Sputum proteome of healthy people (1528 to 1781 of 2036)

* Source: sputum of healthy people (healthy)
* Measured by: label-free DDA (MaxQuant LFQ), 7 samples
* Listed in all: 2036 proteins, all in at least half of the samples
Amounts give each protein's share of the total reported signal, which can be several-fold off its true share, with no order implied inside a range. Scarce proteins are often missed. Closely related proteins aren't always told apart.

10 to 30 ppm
Gene	Accession	Protein name
ADD1	P35611	Alpha-adducin
AIFM1	O95831	Apoptosis-inducing factor 1, mitochondrial
AK1	P00568	Adenylate kinase isoenzyme 1
ALDH6A1	Q02252	Methylmalonate-semialdehyde/malonate-semialdehyde dehydrogenase [acylating], mitochondrial
ALPL	P05186	Alkaline phosphatase, tissue-nonspecific isozyme
AP1M1	Q9BXS5	AP-1 complex subunit mu-1
AP3M1	Q9Y2T2	AP-3 complex subunit mu-1
APP	P05067	Amyloid-beta precursor protein
ARHGAP27	Q6ZUM4	Rho GTPase-activating protein 27
ARHGAP4	P98171	Rho GTPase-activating protein 4
ARHGEF6	Q15052	Rho guanine nucleotide exchange factor 6
ATL2	Q8NHH9	Atlastin-2
ATP1A1	P05023	Sodium/potassium-transporting ATPase subunit alpha-1
ATP1B1	P05026	Sodium/potassium-transporting ATPase subunit beta-1
B3GNT7	Q8NFL0	UDP-GlcNAc:betaGal beta-1,3-N-acetylglucosaminyltransferase 7
BAG3	O95817	BAG family molecular chaperone regulator 3
BOLA2	Q9H3K6	BolA-like protein 2
BRAF	P15056	Serine/threonine-protein kinase B-raf
C11orf54	Q9H0W9	Ester hydrolase C11orf54
C8G	P07360	Complement component C8 gamma chain
CAPN5	O15484	Calpain-5
CDK5	Q00535	Cyclin-dependent kinase 5
CMAS	Q8NFW8	N-acylneuraminate cytidylyltransferase
CNP	P09543	2',3'-cyclic-nucleotide 3'-phosphodiesterase
CUL3	Q13618	Cullin-3
DHCR7	Q9UBM7	7-dehydrocholesterol reductase
DHRS7	Q9Y394	Dehydrogenase/reductase SDR family member 7
DIP2B	Q9P265	Disco-interacting protein 2 homolog B
DNASE2	O00115	Deoxyribonuclease-2-alpha
EFHC1	Q5JVL4	EF-hand domain-containing protein 1
EFHC2	Q5JST6	EF-hand domain-containing family member C2
EIF3D	O15371	Eukaryotic translation initiation factor 3 subunit D
EIF5	P55010	Eukaryotic translation initiation factor 5
EIF5B	O60841	Eukaryotic translation initiation factor 5B
FAH	P16930	Fumarylacetoacetase
GATD3	P0DPI2	Glutamine amidotransferase-like class 1 domain-containing protein 3, mitochondrial
GNA13	Q14344	Guanine nucleotide-binding protein subunit alpha-13
HLA-DPB1	P04440	HLA class II histocompatibility antigen, DP beta 1 chain
HSDL2	Q6YN16	Hydroxysteroid dehydrogenase-like protein 2
IDH3A	P50213	Isocitrate dehydrogenase [NAD] subunit alpha, mitochondrial
IGF2R	P11717	Cation-independent mannose-6-phosphate receptor
IGHD	P01880	Immunoglobulin heavy constant delta
IGHV3-38	A0A0C4DH36	Probable non-functional immunoglobulin heavy variable 3-38
IL6ST	P40189	Interleukin-6 receptor subunit beta
IMPA1	P29218	Inositol monophosphatase 1
IPO9	Q96P70	Importin-9
LAMTOR1	Q6IAA8	Ragulator complex protein LAMTOR1
LETM1	O95202	Mitochondrial proton/calcium exchanger protein
LNPEP	Q9UIQ6	Leucyl-cystinyl aminopeptidase
LUM	P51884	Lumican
MAP2K2	P36507	Dual specificity mitogen-activated protein kinase kinase 2
MCTS1	Q9ULC4	Malignant T-cell-amplified sequence 1
MGAT1	P26572	Alpha-1,3-mannosyl-glycoprotein 2-beta-N-acetylglucosaminyltransferase
MIF	P14174	Macrophage migration inhibitory factor
MTHFD1	P11586	C-1-tetrahydrofolate synthase, cytoplasmic
MVK	Q03426	Mevalonate kinase
MYADM	Q96S97	Myeloid-associated differentiation marker
NCOA3	Q9Y6Q9	Nuclear receptor coactivator 3
NCSTN	Q92542	Nicastrin
NSDHL	Q15738	Sterol-4-alpha-carboxylate 3-dehydrogenase, decarboxylating
NUDT21	O43809	Cleavage and polyadenylation specificity factor subunit 5
NUP93	Q8N1F7	Nuclear pore complex protein Nup93
OSBP	P22059	Oxysterol-binding protein 1
PACSIN2	Q9UNF0	Protein kinase C and casein kinase substrate in neurons protein 2
PCK2	Q16822	Phosphoenolpyruvate carboxykinase [GTP], mitochondrial
PLA2G2A	P14555	Phospholipase A2, membrane associated
PLCB2	Q00722	1-phosphatidylinositol 4,5-bisphosphate phosphodiesterase beta-2
PLD1	Q13393	Phospholipase D1
PPP1R13L	Q8WUF5	RelA-associated inhibitor
PRKACB	P22694	cAMP-dependent protein kinase catalytic subunit beta
PRSS23	O95084	Serine protease 23
PSMD13	Q9UNM6	26S proteasome non-ATPase regulatory subunit 13
PTPN1	P18031	Tyrosine-protein phosphatase non-receptor type 1
RAB21	Q9UL25	Ras-related protein Rab-21
RAB27B	O00194	Ras-related protein Rab-27B
RAP2C	Q9Y3L5	Ras-related protein Rap-2c
RDX	P35241	Radixin
RPL32	P62910	Large ribosomal subunit protein eL32
RPS6KA1	Q15418	Ribosomal protein S6 kinase alpha-1
RTCA	O00442	RNA 3'-terminal phosphate cyclase
SEC22B	O75396	Vesicle-trafficking protein SEC22b
SEC61B	P60468	Protein transport protein Sec61 subunit beta
SF3A3	Q12874	Splicing factor 3A subunit 3
SF3B1	O75533	Splicing factor 3B subunit 1
SLC27A4	Q6P1M0	Long-chain fatty acid transport protein 4
SLC34A2	O95436	Sodium-dependent phosphate transport protein 2B
SOD3	P08294	Extracellular superoxide dismutase [Cu-Zn]
SRP14	P37108	Signal recognition particle 14 kDa protein
SSB	P05455	Lupus La protein
STK26	Q9P289	Serine/threonine-protein kinase 26
STK39	Q9UEW8	STE20/SPS1-related proline-alanine-rich protein kinase
SULT1B1	O43704	Sulfotransferase 1B1
TCIRG1	Q13488	V-type proton ATPase 116 kDa subunit a 3
TMED9	Q9BVK6	Transmembrane emp24 domain-containing protein 9
TMEM30A	Q9NV96	Cell cycle control protein 50A
TNC	P24821	Tenascin
TNPO1	Q92973	Transportin-1
TXNDC12	O95881	Thioredoxin domain-containing protein 12
UQCR10	Q9UDW1	Cytochrome b-c1 complex subunit 9
USP9X/USP9Y	Q93008	Ubiquitin carboxyl-terminal hydrolase 9X

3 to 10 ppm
Symbol	Accession	Description
ACSL4	O60488	Long-chain-fatty-acid--CoA ligase 4
AGA	P20933	N(4)-(beta-N-acetylglucosaminyl)-L-asparaginase
AGRN	O00468	Agrin
AIF1L	Q9BQI0	Allograft inflammatory factor 1-like
AIMP1	Q12904	Aminoacyl tRNA synthase complex-interacting multifunctional protein 1
ALDH4A1	P30038	Delta-1-pyrroline-5-carboxylate dehydrogenase, mitochondrial
AP2M1	Q96CW1	AP-2 complex subunit mu
AP3B1	O00203	AP-3 complex subunit beta-1
APEX1	P27695	DNA repair nuclease/redox regulator APEX1
APOBR	Q0VD83	Apolipoprotein B receptor
ARAP1	Q96P48	Arf-GAP with Rho-GAP domain, ANK repeat and PH domain-containing protein 1
ARL3	P36405	ADP-ribosylation factor-like protein 3
ARRDC1	Q8N5I2	Arrestin domain-containing protein 1
ASL	P04424	Argininosuccinate lyase
ATG7	O95352	Ubiquitin-like modifier-activating enzyme ATG7
ATM	Q13315	Serine-protein kinase ATM
ATP5MK	Q96IX5	ATP synthase F(0) complex subunit k, mitochondrial
ATP6V1D	Q9Y5K8	V-type proton ATPase subunit D
BCL2L13	Q9BXK5	Bcl-2-like protein 13
BPNT1	O95861	3'(2'),5'-bisphosphate nucleotidase 1
BUB3	O43684	Mitotic checkpoint protein BUB3
C1QC	P02747	Complement C1q subcomponent subunit C
C4BPA	P04003	C4b-binding protein alpha chain
C6orf132	Q5T0Z8	Uncharacterized protein C6orf132
CCAR2	Q8N163	Cell cycle and apoptosis regulator protein 2
CD109	Q6YHK3	CD109 antigen
CFHR1	Q03591	Complement factor H-related protein 1
CLIC4	Q9Y696	Chloride intracellular channel protein 4
CLTB	P09497	Clathrin light chain B
COLGALT1	Q8NBJ5	Procollagen galactosyltransferase 1
CSNK1A1	P48729	Casein kinase I isoform alpha
CTSA	P10619	Lysosomal protective protein
CTSF	Q9UBX1	Cathepsin F
CYP4F22	Q6NT55	Ultra-long-chain fatty acid omega-hydroxylase
DAD1	P61803	Dolichyl-diphosphooligosaccharide--protein glycosyltransferase subunit DAD1
DLD	P09622	Dihydrolipoyl dehydrogenase, mitochondrial
DNAH5	Q8TE73	Dynein axonemal heavy chain 5
DNAJA2	O60884	DnaJ homolog subfamily A member 2
DNAJB6	O75190	DnaJ homolog subfamily B member 6
DNPEP	Q9ULA0	Aspartyl aminopeptidase
DPYSL2	Q16555	Dihydropyrimidinase-related protein 2
DYSF	O75923	Dysferlin
EEA1	Q15075	Early endosome antigen 1
EFTUD2	Q15029	116 kDa U5 small nuclear ribonucleoprotein component
EIF2S2	P20042	Eukaryotic translation initiation factor 2 subunit 2
ELAVL1	Q15717	ELAV-like protein 1
EMC1	Q8N766	ER membrane protein complex subunit 1
ENOPH1	Q9UHY7	Enolase-phosphatase E1
EPHA2	P29317	Ephrin type-A receptor 2
EPPK1	P58107	Epiplakin
ERGIC1	Q969X5	Endoplasmic reticulum-Golgi intermediate compartment protein 1
ERMP1	Q7Z2K6	Endoplasmic reticulum metallopeptidase 1
EXOC2	Q96KP1	Exocyst complex component 2
EXOC7	Q9UPT5	Exocyst complex component 7
FLOT2	Q14254	Flotillin-2
FMNL1	O95466	Formin-like protein 1
FUCA2	Q9BTY2	Plasma alpha-L-fucosidase
GAK	O14976	Cyclin-G-associated kinase
GALNT12	Q8IXK2	Polypeptide N-acetylgalactosaminyltransferase 12
GALNT4	Q8N4A0	Polypeptide N-acetylgalactosaminyltransferase 4
GAPVD1	Q14C86	GTPase-activating protein and VPS9 domain-containing protein 1
GCLC	P48506	Glutamate--cysteine ligase catalytic subunit
GLRX	P35754	Glutaredoxin-1
GTPBP1	O00178	GTP-binding protein 1
GYS1	P13807	Glycogen [starch] synthase, muscle
HDHD2	Q9H0R4	Haloacid dehalogenase-like hydrolase domain-containing protein 2
HMGCL	P35914	Hydroxymethylglutaryl-CoA lyase, mitochondrial
HMOX1	P09601	Heme oxygenase 1
ICAM1	P05362	Intercellular adhesion molecule 1
IFITM3/IFITM1	Q01628	Interferon-induced transmembrane protein 3
IGKV1-8/IGKV1-9	A0A0C4DH67	Immunoglobulin kappa variable 1-8
KHSRP	Q92945	Far upstream element-binding protein 2
LANCL1	O43813	Glutathione S-transferase LANCL1
LONP1	P36776	Lon protease homolog, mitochondrial
LRRC26	Q2I0M4	Leucine-rich repeat-containing protein 26
LRRFIP1	Q32MZ4	Leucine-rich repeat flightless-interacting protein 1
MAGOH	P61326	Protein mago nashi homolog
MEMO1	Q9Y316	Protein MEMO1
MGST1	P10620	Microsomal glutathione S-transferase 1
MPI	P34949	Mannose-6-phosphate isomerase
MX1	P20591	Interferon-induced GTP-binding protein Mx1
MYDGF	Q969H8	Myeloid-derived growth factor
MYOF	Q9NZM1	Myoferlin
NADK	O95544	NAD kinase
NEBL	O76041	Nebulette
NNT	Q13423	NAD(P) transhydrogenase, mitochondrial
NRAS	P01111	GTPase NRas
NRBP1	Q9UHY1	Nuclear receptor-binding protein
NUDC	Q9Y266	Nuclear migration protein nudC
NUP160	Q12769	Nuclear pore complex protein Nup160
OSBPL8	Q9BZF1	Oxysterol-binding protein-related protein 8
OXSR1	O95747	Serine/threonine-protein kinase OSR1
PAK1	Q13153	Serine/threonine-protein kinase PAK 1
PCBD1	P61457	Pterin-4-alpha-carbinolamine dehydratase
PDHA1	P08559	Pyruvate dehydrogenase E1 component subunit alpha, somatic form, mitochondrial
PDK3	Q15120	[Pyruvate dehydrogenase (acetyl-transferring)] kinase isozyme 3, mitochondrial
PDS5B	Q9NTI5	Sister chromatid cohesion protein PDS5 homolog B
PHKB	Q93100	Phosphorylase b kinase regulatory subunit beta
PITPNB	P48739	Phosphatidylinositol transfer protein beta isoform
PLEKHM1	Q9Y4G2	Pleckstrin homology domain-containing family M member 1
PLS1	Q14651	Plastin-1
PPCS	Q9HAB8	Phosphopantothenate--cysteine ligase
PPP2R5E	Q16537	Serine/threonine-protein phosphatase 2A 56 kDa regulatory subunit epsilon isoform
PPP6C	O00743	Serine/threonine-protein phosphatase 6 catalytic subunit
PRKCB	P05771	Protein kinase C beta type
PTMA	P06454	Prothymosin alpha
PTX3	P26022	Pentraxin-related protein PTX3
RAD23A	P54725	UV excision repair protein RAD23 homolog A
RALY	Q9UKM9	RNA-binding protein Raly
RBBP4	Q09028	Histone-binding protein RBBP4
RPL28	P46779	Large ribosomal subunit protein eL28
RRAGA/RRAGB	Q7L523	Ras-related GTP-binding protein A
SDR9C7	Q8NEX9	Short-chain dehydrogenase/reductase family 9C member 7
SEC31A	O94979	Protein transport protein Sec31A
SEPTIN5	Q99719	Septin-5
SERPINA5	P05154	Plasma serine protease inhibitor
SERPINA7	P05543	Thyroxine-binding globulin
SERPINB8	P50452	Serpin B8
SKAP2	O75563	Src kinase-associated phosphoprotein 2
SLC2A3/SLC2A14	P11169	Solute carrier family 2, facilitated glucose transporter member 3
SLC44A1	Q8WWI5	Choline transporter-like protein 1
SLC44A4	Q53GD3	Choline transporter-like protein 4
SMCHD1	A6NHR9	Structural maintenance of chromosomes flexible hinge domain-containing protein 1
SNAP23	O00161	Synaptosomal-associated protein 23
SNRPA1	P09661	U2 small nuclear ribonucleoprotein A'
SNRPF	P62306	Small nuclear ribonucleoprotein F
SNX2	O60749	Sorting nexin-2
SNX5	Q9Y5X3	Sorting nexin-5
SPN	P16150	Leukosialin
SRSF1	Q07955	Serine/arginine-rich splicing factor 1
STAMBP	O95630	STAM-binding protein
STRAP	Q9Y3F4	Serine-threonine kinase receptor-associated protein
STRN	O43815	Striatin
STXBP3	O00186	Syntaxin-binding protein 3
SUCLA2	Q9P2R7	Succinate--CoA ligase [ADP-forming] subunit beta, mitochondrial
SULT1A1/SULT1A2	P50225	Sulfotransferase 1A1
SUMF2	Q8NBJ7	Inactive C-alpha-formylglycine-generating enzyme 2
TES	Q9UGI8	Testin
TMC5	Q6UXY8	Transmembrane channel-like protein 5
TMX3	Q96JJ7	Protein disulfide-isomerase TMX3
TNFAIP2	Q03169	Tumor necrosis factor alpha-induced protein 2
TOR1B	O14657	Torsin-1B
TRPM2	O94759	Transient receptor potential cation channel subfamily M member 2
TSNAX	Q99598	Translin-associated protein X
UBR4	Q5T4S7	E3 ubiquitin-protein ligase UBR4
UPF1	Q92900	Regulator of nonsense transcripts 1
UPP1	Q16831	Uridine phosphorylase 1
USP15	Q9Y4E8	Ubiquitin carboxyl-terminal hydrolase 15
VPS35L	Q7Z3J2	VPS35 endosomal protein-sorting factor-like
WASF2	Q9Y6W5	Actin-binding protein WASF2
WDR35	Q9P2L0	WD repeat-containing protein 35
XPO1	O14980	Exportin-1
XPOT	O43592	Exportin-T
YBX1/YBX2	P67809	Y-box-binding protein 1